Saccharomyces cerevisiae IOC4 – ISWI one complex protein 4

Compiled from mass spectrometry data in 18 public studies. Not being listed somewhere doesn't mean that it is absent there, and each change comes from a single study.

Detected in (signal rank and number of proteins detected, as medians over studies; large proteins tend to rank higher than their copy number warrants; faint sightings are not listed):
- cultured cells: rank 2300 of 3800 (10 studies, middle half 1900 to 2600)

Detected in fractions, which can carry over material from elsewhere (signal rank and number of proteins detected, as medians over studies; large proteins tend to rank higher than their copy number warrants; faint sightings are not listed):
- cultured cells, chromatin: rank 180 of 4300 (2 studies, 130 to 220)

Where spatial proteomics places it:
- nucleus: yeast cells

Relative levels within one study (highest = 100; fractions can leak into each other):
- fractions of cultured cells: 100 kDa filter retentate 100, 50 kDa filter retentate 41, 30 kDa filter retentate 26

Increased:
- nitrogen limitation (C/N 50) vs carbon limitation [Saccharomyces cerevisiae chemostat cultures at dilution rate 0.2 per hour]: 1.5× (n=2)

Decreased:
- Zeocin vs untreated, in wild-type cells [chromatin fraction of alpha-factor G1-arrested Saccharomyces cerevisiae cells]: 4.2× (n=3)

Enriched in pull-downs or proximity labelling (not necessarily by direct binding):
- Sgo1-6His-3Flag pull-down vs untagged control [affinity purifications of Sgo1-6His-3Flag from Saccharomyces cerevisiae cells arrested in benomyl vs affinity purifications from Saccharomyces cerevisiae cells arrested in benomyl]: quantified only in wild-type Sgo1 (n=3)
- Sgo1-FLAG pull-down vs untagged control [anti-FLAG pull-downs of Sgo1-6His-3FLAG from benomyl-arrested Saccharomyces cerevisiae cells vs anti-FLAG pull-downs of untagged Sgo1 from benomyl-arrested Saccharomyces cerevisiae cells]: 3.3× (n=5)

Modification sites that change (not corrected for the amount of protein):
- S461 phosphorylation (Q04213): starvation vs exponential growth [Saccharomyces cerevisiae BY4741 cells]: 1.8× lower (n=2)